Title: Os05g0164100, Os05g0164100 protein in Oryza sativa

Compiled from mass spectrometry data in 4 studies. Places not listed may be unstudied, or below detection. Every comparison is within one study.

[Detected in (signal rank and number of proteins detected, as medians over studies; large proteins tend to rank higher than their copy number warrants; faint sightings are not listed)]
* leaf	no. 670 of 6800 (2 studies, 330 to 1000)
* seedling	no. 1200 of 4200 (1 study)
* shoot	no. 1700 of 4300 (1 study)
* shoot (Oryza sativa with Rhizoctonia solani)	no. 1700 of 4300 (1 study)

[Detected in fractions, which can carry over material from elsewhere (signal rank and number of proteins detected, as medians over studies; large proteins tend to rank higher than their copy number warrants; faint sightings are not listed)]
* shoot, extracellular vesicles	no. 980 of 3900 (1 study)
* shoot, extracellular vesicles (Oryza sativa with Rhizoctonia solani)	no. 930 of 3300 (1 study)